## Homo sapiens A0A0B4J2A0 (FGGY_N domain-containing protein)

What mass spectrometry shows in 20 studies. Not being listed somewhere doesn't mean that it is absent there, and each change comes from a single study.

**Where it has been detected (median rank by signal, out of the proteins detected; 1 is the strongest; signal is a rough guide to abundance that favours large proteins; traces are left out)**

mature monocyte-derived dendritic cells (Homo sapiens with human herpesvirus 1) [rank 1500 of 3800 (1 study)]
monocyte-derived mature dendritic cells (Homo sapiens with Human alphaherpesvirus 1) [rank 1600 of 3900 (1 study)]
T24 cells [rank 2100 of 5700 (1 study)]
monocyte-derived mature dendritic cells [rank 1800 of 3900 (1 study)]
monocyte-derived mature dendritic cells (Homo sapiens with Human alphaherpesvirus 2) [rank 1800 of 3900 (1 study)]
lung microvascular endothelial cells [rank 2200 of 4600 (1 study)]
mature monocyte-derived dendritic cells (Homo sapiens with human herpesvirus 2) [rank 2100 of 3800 (1 study)]
pancreatic islets [rank 2400 of 4700 (1 study)]
HCT116 cells [rank 3000 of 7200 (3 studies, 2400 to 3600)]
MEL202 R625G-DEG cells [rank 3200 of 7900 (1 study)]
white matter [rank 3200 of 6900 (1 study)]
blood platelets [rank 2500 of 4100 (1 study)]
mature monocyte-derived dendritic cells [rank 2600 of 3800 (1 study)]
K562 cells [rank 3900 of 6100 (1 study)]
GSC456 glioblastoma stem cells [rank 4200 of 7000 (1 study)]
giant cell tumor of bone cells [rank 4700 of 7000 (1 study)]
osteosarcoma cells [rank 4900 of 7100 (1 study)]
osteoblasts [rank 4900 of 7100 (1 study)]

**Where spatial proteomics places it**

cytosol [SGBS adipocytes, SGBS preadipocytes]

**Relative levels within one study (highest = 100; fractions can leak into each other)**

HCT116 cells 100, HEK293T cells 81, RPE1 cells 37, U2OS cells 33

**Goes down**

human HEK293T cells; chronic heat stress 39 °C for 1 day vs 37 °C, wild type: 1.6× (n=3)
human HEK293T cells; chronic heat stress 39 °C for 4 days vs 37 °C, wild type: 1.7× (n=3)
human HEK293T cells; chronic heat stress 39 °C for 4 days vs 37 °C, Hsp90α knockout: 1.7× (n=3)
H9 human embryonic stem cells differentiating into induced neurons by NGN2 induction; day 4 vs day 0 of neuronal differentiation: 1.5× (n=2)
H9 human embryonic stem cells differentiating into induced neurons by NGN2 induction; day 6 vs day 0 of neuronal differentiation: 1.7× (n=2)
H9 human embryonic stem cells differentiating into induced neurons by NGN2 induction; day 8 vs day 0 of neuronal differentiation: 1.7× (n=2)
H9 human embryonic stem cells differentiating into induced neurons by NGN2 induction; day 10 vs day 0 of neuronal differentiation: 1.9× (n=2)
H9 human embryonic stem cells differentiating into induced neurons by NGN2 induction; day 12 vs day 0 of neuronal differentiation: 2.1× (n=2)
human iPSC-derived cardiomyocytes; day 60 vs day 5 of maturation, wild type: 7.7× (n=3)
human iPSC-derived cardiomyocytes; day 60 vs day 5 of maturation, cTnC D65A mutant: 2.5× (n=3)
human KOLF2.1J iPSCs differentiated into neurons in culture; day 28 of neuronal differentiation vs undifferentiated iPSCs: 1.6× (n=5)
human MCF7 breast cancer cells; long-term estrogen deprivation vs parental regular medium: 2× (n=3)